**IMPDH1 (Inosine-5'-monophosphate dehydrogenase) in Bos taurus**

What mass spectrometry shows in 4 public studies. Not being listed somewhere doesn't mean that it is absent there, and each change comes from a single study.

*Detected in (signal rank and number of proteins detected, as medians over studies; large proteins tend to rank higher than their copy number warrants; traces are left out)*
- MDBK cells | #840 of 3100 (1 study)
- MDBK cells (Bos taurus with Caprine alphaherpesvirus 1) | #920 of 3100 (1 study)
- arcuate nucleus | #2500 of 4300 (1 study)

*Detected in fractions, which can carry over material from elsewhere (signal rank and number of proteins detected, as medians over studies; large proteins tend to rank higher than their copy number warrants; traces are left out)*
- rod outer segments, membranes | #630 of 2900 (1 study)
- oviduct, decellularized extracellular matrix | #710 of 2500 (1 study)

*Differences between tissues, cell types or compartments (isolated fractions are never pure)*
- endometrium vs oviduct, in Bos taurus decellularized extracellular matrix: 1.9x lower (n=10)